## Proteome of Escherichia coli BW25113 Δlpd carrying a Pseudomonas formate dehydrogenase plasmid without induction [1-173 of 1386]

Deleting lpd removes the shared E3 subunit of pyruvate and 2-oxoglutarate dehydrogenases, so this E. coli strain depends on an extra energy source, such as formate oxidised by a heterologous formate dehydrogenase, to grow on acetate. It carries the single-subunit NAD-dependent formate dehydrogenase of Pseudomonas sp. (psFDH) on a low-copy IPTG-inducible plasmid, here sampled without IPTG.

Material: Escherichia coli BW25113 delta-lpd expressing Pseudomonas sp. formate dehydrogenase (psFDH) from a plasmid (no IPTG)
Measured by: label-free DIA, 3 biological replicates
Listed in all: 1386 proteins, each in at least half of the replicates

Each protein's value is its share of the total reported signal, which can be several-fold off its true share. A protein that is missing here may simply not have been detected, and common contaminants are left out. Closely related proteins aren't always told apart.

aceA (Isocitrate lyase) [LAADVTGVPTLLVAR2]: 71000 ppm; tufA (Elongation factor Tu 1) [ILELAGFLDSYIPEPER2]: 46000 ppm; ompA (Outer membrane protein A) [DGSVVVLGYTDR2]: 37000 ppm; dps (DNA protection during starvation protein) [YAIVANDVR2]: 21000 ppm; gapA (Glyceraldehyde-3-phosphate dehydrogenase A) [VPTPNVSVVDLTVR2]: 11000 ppm; ompC (Outer membrane protein C) [INLLDDNQFTR2]: 11000 ppm; aldA (Lactaldehyde dehydrogenase) [GYYYPPTLLLDVR2]: 10000 ppm; eno (Enolase) [AVAAVNGPIAQALIGK2]: 10000 ppm.
aceB (Malate synthase A) [VIDGQINLR2]: 10000 ppm; pflB (Formate acetyltransferase 1) [SGVLTGLPDAYGR2]: 9300 ppm; mdh (Malate dehydrogenase) [FGLSLVR2]: 9100 ppm; adhE (Aldehyde-alcohol dehydrogenase) [AVTNVAELNALVER2]: 8900 ppm; gpmA (2,3-bisphosphoglycerate-dependent phosphoglycerate mutase) [VIPYWNETILPR2]: 8900 ppm; dnaK (Chaperone protein DnaK) [VALQDAGLSVSDIDDVILVGGQTR3]: 8700 ppm; icd (Isocitrate dehydrogenase) [GPLTTPVGGGIR2]: 8300 ppm; lacI (Lactose operon repressor) [ALADSLMQLAR2]: 8100 ppm.
fusA (Elongation factor G) [MEFPEPVISIAVEPK2]: 7900 ppm; purA (Adenylosuccinate synthetase) [TGWLDTVAVR2]: 7100 ppm; cysK (Cysteine synthase A) [ALGANLVLTEGAK2]: 6900 ppm; groL (60 kDa chaperonin) [DTTTIIDGVGEEAAIQGR2]: 6700 ppm; pykF (Pyruvate kinase I) [GVNLPGVSIALPALAEK2]: 6500 ppm; sucC (Succinyl-CoA ligase) [ELYLGAVVDR2]: 6200 ppm; gatY (D-tagatose-1,6-bisphosphate aldolase subunit GatY) [SVMIDASHLPFAQNISR3]: 5800 ppm; sodA (Superoxide dismutase) [SYTLPSLPYAYDALEPHFDK3]: 5700 ppm.
pgk (Phosphoglycerate kinase) [VATEFSETAPATLK2]: 5600 ppm; dppA (Periplasmic dipeptide transport protein) [IGTTEVIPGLAEK2]: 5400 ppm; atpA (ATP synthase subunit alpha) [TALAIDAIINQR2]: 5400 ppm; katE (Catalase HPII) [GPTLLEDFILR2]: 5100 ppm; gltA (Citrate synthase) [HIPEFVR2]: 5100 ppm; rpoC (DNA-directed RNA polymerase subunit beta') [VTAEDVLKPGTADILVPR3]: 4700 ppm; acs (Acetyl-coenzyme A synthetase) [LVITSDEGVR2]: 4700 ppm; rpoB (DNA-directed RNA polymerase subunit beta) [LGDLPTSGQIR2]: 4500 ppm.
gadB (Glutamate decarboxylase beta) [NWIDKEEYPQSAAIDLR3]: 4400 ppm; fbaB (Fructose-bisphosphate aldolase class 1) [LTSENPIDLVR2]: 4300 ppm; clpB (Chaperone protein ClpB) [VFVAEPSVEDTIAILR2]: 4300 ppm; ompF (Outer membrane protein F) [YADVGSFDYGR2]: 4200 ppm; crr (Glucose-specific phosphotransferase enzyme IIA component) [LSGSVTVGETPVIR2]: 4100 ppm; sucA (2-oxoglutarate dehydrogenase E1 component) [ISTVPEAVEMQSR2]: 4100 ppm; ilvC (Ketol-acid reductoisomerase) [LIQFGWETITEALK2]: 4100 ppm; osmC (Peroxiredoxin OsmC) [SEVAVPGIDASTFDGIIQK2]: 4000 ppm.
atpD (ATP synthase subunit beta) [YTLAGTEVSALLGR2]: 4000 ppm; acpP (Acyl carrier protein) [IIGEQLGVK2]: 3900 ppm; gcvP (Glycine dehydrogenase (decarboxylating)) [SDILNAVGITLDETTTR2]: 3800 ppm; ahpC (Alkyl hydroperoxide reductase subunit C) [YAMIGDPTGALTR2]: 3700 ppm; fabB (3-oxoacyl-[acyl-carrier-protein] synthase 1) [VGLIAGSGGGSPR2]: 3600 ppm; rpsA (30S ribosomal protein S1) [GATVELADGVEGYLR2]: 3500 ppm; talA (Transaldolase A) [LIPPSQTFPR2]: 3500 ppm; ompX (Outer membrane protein X) [SVDVGTWIAGVGYR2]: 3500 ppm.
aceE (Pyruvate dehydrogenase E1 component) [LVPIIADEAR2]: 3400 ppm; mglB (D-galactose-binding periplasmic protein) [ALAINLVDPAAAGTVIEK2]: 3300 ppm; tsf (Elongation factor Ts) [VAALEGDVLGSYQHGAR3]: 3300 ppm; gnd (6-phosphogluconate dehydrogenase, decarboxylating) [AAVLPANLIQAQR2]: 3300 ppm; ygaU (Uncharacterized protein YgaU) [IYPGQVLR2]: 3200 ppm; ppsA (Phosphoenolpyruvate synthase) [DSGVVSELFDER2]: 3200 ppm; leuA (2-isopropylmalate synthase) [SQQVIIFDTTLR2]: 3200 ppm; acnA (Aconitate hydratase 1) [VLLENLLR2]: 3100 ppm.
metE (5-methyltetrahydropteroyltriglutamate--homocysteine methyltransferase) [DGSVDIDTLFR2]: 3100 ppm; sdhA (Succinate dehydrogenase flavoprotein subunit) [TGPEAILELEHMGLPFSR3]: 3100 ppm; sucD (Succinyl-CoA ligase) [SLADIGEALK2]: 3000 ppm; pnp (Polyribonucleotide nucleotidyltransferase) [WDWQPEPVNEALNAR2]: 2900 ppm; tig (Trigger factor) [VVVGLLLGEVIR2]: 2900 ppm; ppa (Inorganic pyrophosphatase) [AEIVASFER2]: 2700 ppm; pckA (Phosphoenolpyruvate carboxykinase) [VIFLTADAFGVLPPVSR2]: 2700 ppm; katG (Catalase-peroxidase) [FAPLNSWPDNVSLDK2]: 2600 ppm.
sucB (Dihydrolipoyllysine-residue succinyltransferase component of 2-oxoglutarate dehydrogenase complex) [ELLEDPTR2]: 2600 ppm; maeB (NADP-dependent malic enzyme) [ALISNPTVIGAIMVQR2]: 2600 ppm; bamA (Outer membrane protein assembly factor BamA) [ALFATGNFEDVR2]: 2600 ppm; metQ (D-methionine-binding lipoprotein MetQ) [IVELEAPQLPR2]: 2600 ppm; bfr (Bacterioferritin) [ILFLEGLPNLQDLGK2]: 2500 ppm; groS (10 kDa chaperonin) [VGDIVIFNDGYGVK2]: 2500 ppm; talB (Transaldolase B) [LTIAPALLK2]: 2500 ppm; rpoA (DNA-directed RNA polymerase subunit alpha) [VTLEPLER2]: 2400 ppm.
aspC (Aspartate aminotransferase) [NYLGIDGIPEFGR2]: 2400 ppm; yahK (Aldehyde reductase YahK) [ALGADEVVNSR2]: 2400 ppm; aldB (Aldehyde dehydrogenase B) [ALVQESIYER2]: 2400 ppm; ompT (Protease 7) [GWLLNEPNYR2]: 2300 ppm; wrbA (NAD(P)H dehydrogenase (quinone)) [TQTAPVATPQELADYDAIIFGTPTR3]: 2300 ppm; pta (Phosphate acetyltransferase) [SADLISIGPMLQGMR2]: 2300 ppm; fbaA (Fructose-bisphosphate aldolase class 2) [LLPWIDGLLDAGEK2]: 2300 ppm; ileS (Isoleucine--tRNA ligase) [IGVTDYTILGTVK2]: 2300 ppm.
gcvT (Aminomethyltransferase) [VPEGIGETAIVQIR2]: 2300 ppm; ptsI (Phosphoenolpyruvate-protein phosphotransferase) [VLGFITDAGGR2]: 2300 ppm; hupA (DNA-binding protein HU-alpha) [AALESTLAAITESLK2]: 2300 ppm; rpsD (30S ribosomal protein S4) [LSDYGVQLR2]: 2200 ppm; hldD (ADP-L-glycero-D-manno-heptose-6-epimerase) [QILPEANSQIVGFR2]: 2200 ppm; gatZ (D-tagatose-1,6-bisphosphate aldolase subunit GatZ) [TGFNDSLLDIR2]: 2100 ppm; livJ (Leu/Ile/Val-binding protein) [NYDQVPANKPIVDAIK3]: 2100 ppm; rplA (50S ribosomal protein L1) [VVGQLGQVLGPR2]: 2100 ppm.
uspA (Universal stress protein A) [HILIAVDLSPESK2]: 2100 ppm; rplF (50S ribosomal protein L6) [APVVVPAGVDVK2]: 2100 ppm; rplE (50S ribosomal protein L5) [LITIAVPR2]: 2000 ppm; rpsC (30S ribosomal protein S3) [LVADSITSQLER2]: 2000 ppm; glyS (Glycine--tRNA ligase beta subunit) [IQALAGWIAEQIGADVNHATR3]: 2000 ppm; infB (Translation initiation factor IF-2) [IDKPEADPDR3]: 2000 ppm; rplI (50S ribosomal protein L9) [INALETVTIASK2]: 2000 ppm; fliY (Cystine-binding periplasmic protein) [IDAILVDR2]: 2000 ppm.
asd (Aspartate-semialdehyde dehydrogenase) [ELTPAAVTGTLTTPVGR2]: 2000 ppm; yeaG (Uncharacterized protein YeaG) [LLMAIGEPVMVDTAQEPR2]: 2000 ppm; pheT (Phenylalanine--tRNA ligase beta subunit) [SLAISLILQDTSR2]: 2000 ppm; fabI (Enoyl-[acyl-carrier-protein] reductase) [FDGFVHSIGFAPGDQLDGDYVNAVTR3]: 1900 ppm; ppc (Phosphoenolpyruvate carboxylase) [LPVEFVPVR2]: 1900 ppm; rplJ (50S ribosomal protein L10) [LATLPTYEEAIAR2]: 1800 ppm; cysP (Thiosulfate-binding protein) [GLGDVLISFESEVNNIR2]: 1800 ppm; tktB (Transketolase 2) [ESVLPSNVAAR2]: 1800 ppm.
aspS (Aspartate--tRNA ligase) [FLNAEIIEDILDR2]: 1800 ppm; poxB (Pyruvate dehydrogenase [ubiquinone]) [ALLPLVEEK2]: 1800 ppm; moaB (Molybdenum cofactor biosynthesis protein B) [IAILTVSNR2]: 1800 ppm; hns (DNA-binding protein H-NS) [LEVVVNER2]: 1800 ppm; osmY (Osmotically-inducible protein Y) [LLADDIVPSR2]: 1800 ppm; prs (Ribose-phosphate pyrophosphokinase) [VVADFLSSVGVDR2]: 1800 ppm; leuB (3-isopropylmalate dehydrogenase) [ANVLQSSILWR2]: 1800 ppm; pgi (Glucose-6-phosphate isomerase) [VFEGNRPTNSILLR3]: 1800 ppm.
pyrB (Aspartate carbamoyltransferase catalytic chain) [HIISINDLSR2]: 1700 ppm; rplL (50S ribosomal protein L7/L12) [DLVESAPAALK2]: 1700 ppm; crp (cAMP-activated global transcriptional regulator CRP) [VGNLAFLDVTGR2]: 1700 ppm; sdhB (Succinate dehydrogenase iron-sulfur subunit) [FIGPAGLLAAYR2]: 1700 ppm; rplB (50S ribosomal protein L2) [AGDQIQSGVDAAIKPGNTLPMR3]: 1700 ppm; iscS (Cysteine desulfurase IscS) [LPIDLSQLK2]: 1700 ppm; ydgA (Protein YdgA) [AISLSGEAQSGR2]: 1700 ppm; ihfA (Integration host factor subunit alpha) [ELVELFFEEIR2]: 1700 ppm.
cspC (Cold shock-like protein CspC) [GFGFITPADGSK2]: 1700 ppm; pykA (Pyruvate kinase II) [GLPADVVPGDILLLDDGR2]: 1600 ppm; frr (Ribosome-recycling factor) [VPLPPLTEER2]: 1600 ppm; glyA (Serine hydroxymethyltransferase) [SPFVTSGIR2]: 1600 ppm; arcA (Aerobic respiration control protein ArcA) [ILGLEIGADDYITKPFNPR3]: 1600 ppm; aceF (Dihydrolipoyllysine-residue acetyltransferase component of pyruvate dehydrogenase complex) [FITIINNTLSDIR2]: 1600 ppm; asnS (Asparagine--tRNA ligase) [SVVPVADVLQGR2]: 1600 ppm; fabG (3-oxoacyl-[acyl-carrier-protein] reductase FabG) [GLMLNVTDPASIESVLEK2]: 1600 ppm.
yjjK (Uncharacterized ABC transporter ATP-binding protein YjjK) [VLEVSNLR2]: 1600 ppm; tnaA (Tryptophanase) [NIFGYQYTIPTHQGR3]: 1600 ppm; serA (D-3-phosphoglycerate dehydrogenase) [GIPVFNAPFSNTR2]: 1600 ppm; tpiA (Triosephosphate isomerase) [DIGAQYIIIGHSER3]: 1600 ppm; hchA (Molecular chaperone Hsp31 and glyoxalase 3) [ILVIAADER2]: 1600 ppm; rpsB (30S ribosomal protein S2) [AVTLYLGAVAATVR2]: 1500 ppm; argT (Lysine-arginine-ornithine-binding periplasmic protein) [YFGDGTGVGLR2]: 1500 ppm; rpsI (30S ribosomal protein S9) [VFIKPGNGK2]: 1500 ppm.
rbsB (D-ribose-binding periplasmic protein) [FNVLASQPADFDR2]: 1500 ppm; rplQ (50S ribosomal protein L17) [LFNELGPR2]: 1500 ppm; rpsG (30S ribosomal protein S7) [SELEAFEVALENVRPTVEVK3]: 1500 ppm; rpsE (30S ribosomal protein S5) [AYGSTNPINVVR2]: 1500 ppm; rpsJ (30S ribosomal protein S10) [GPIPLPTR2]: 1500 ppm; gpr (L-glyceraldehyde 3-phosphate reductase) [ALYVGISSYSPER2]: 1500 ppm; tolC (Outer membrane protein TolC) [NNLDNAVEQLR2]: 1500 ppm; grpE (Protein GrpE) [FINELLPVIDSLDR2]: 1500 ppm.
proS (Proline--tRNA ligase) [LPQVASPLTFATEEEIR2]: 1400 ppm; htpG (Chaperone protein HtpG) [GTLEDPNLFIR2]: 1400 ppm; grxB (Glutaredoxin-2) [LIVKPNAVNGELSEDDIQLFPLLR3]: 1400 ppm; rpsF (30S ribosomal protein S6) [HYEIVFMVHPDQSEQVPGMIER4]: 1400 ppm; gabT (4-aminobutyrate aminotransferase GabT) [ILVPLTIEDAQIR2]: 1400 ppm; fabA (3-hydroxydecanoyl-[acyl-carrier-protein] dehydratase) [GPQLPAPNMLMMDR2]: 1400 ppm; osmE (Osmotically-inducible lipoprotein E) [PSSEVSMIHAR3]: 1400 ppm; ygfZ (tRNA-modifying protein YgfZ) [VLLGVAGFQAR2]: 1400 ppm.
serS (Serine--tRNA ligase) [MLDPNLLR2]: 1300 ppm; pstS (Phosphate-binding protein PstS) [LPSQNIAVVR2]: 1300 ppm; rplD (50S ribosomal protein L4) [SILSELVR2]: 1300 ppm; adk (Adenylate kinase) [IILLGAPGAGK2]: 1300 ppm; lysS (Lysine--tRNA ligase) [EQGIAFPNDFR2]: 1300 ppm; glcB (Malate synthase G) [IQAALDEWHR3]: 1300 ppm; rplV (50S ribosomal protein L22) [LVADLIR2]: 1300 ppm; gabD (Succinate-semialdehyde dehydrogenase) [GGNFFQPTILVDVPANAK2]: 1300 ppm.
sspA (Stringent starvation protein A) [LPQLGIEFSGPGAK2]: 1300 ppm; glnH (Glutamine-binding periplasmic protein) [NVDLALAGITITDER2]: 1300 ppm; acuI (Probable acrylyl-CoA reductase AcuI) [FHAGQEVLLTGWGVGENHWGGLAEQAR4]: 1300 ppm; ydcL (Uncharacterized lipoprotein YdcL) [LYFEGELIDAATNKPVIK3]: 1300 ppm; manX (PTS system mannose-specific EIIAB component) [VMLLFTNPTDVER2]: 1300 ppm; carB (Carbamoyl-phosphate synthase large chain) [TPASFEPSIDYVVTK2]: 1300 ppm; rne (Ribonuclease E) [AAPATPAAPAQPGLLSR2]: 1300 ppm; nusA (Transcription termination/antitermination protein NusA) [ELLEIEGLDEPTVEALR2]: 1300 ppm.
alaS (Alanine--tRNA ligase) [LLVSELSGVEPK2]: 1300 ppm; ptsH (Phosphocarrier protein HPr) [MFQQEVTITAPNGLHTR3]: 1200 ppm; pepN (Aminopeptidase N) [TVVTAVSQAVR2]: 1200 ppm; elaB (Protein ElaB) [VSQASDSYYYR2]: 1200 ppm; valS (Valine--tRNA ligase) [YVILPLVNR2]: 1200 ppm.

The glyoxylate shunt enzymes isocitrate lyase (aceA) and malate synthase (aceB) rank highly, consistent with acetate metabolism. The lac repressor (lacI), supplied from the expression plasmid, is among the more abundant proteins.